## Gallus gallus A0A8V0X2U1 – RRM domain-containing protein

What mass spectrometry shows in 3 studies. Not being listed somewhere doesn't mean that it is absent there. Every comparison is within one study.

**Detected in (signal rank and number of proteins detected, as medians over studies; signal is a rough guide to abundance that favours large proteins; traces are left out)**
DT40 cells; rank 930 of 4100 (1 study)
brain; rank 2000 of 6300 (1 study)
liver; rank 2800 of 5300 (1 study)

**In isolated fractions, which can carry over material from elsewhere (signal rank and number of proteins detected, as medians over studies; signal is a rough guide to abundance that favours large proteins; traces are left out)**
DT40 cells, chromatin; rank 760 of 5700 (1 study)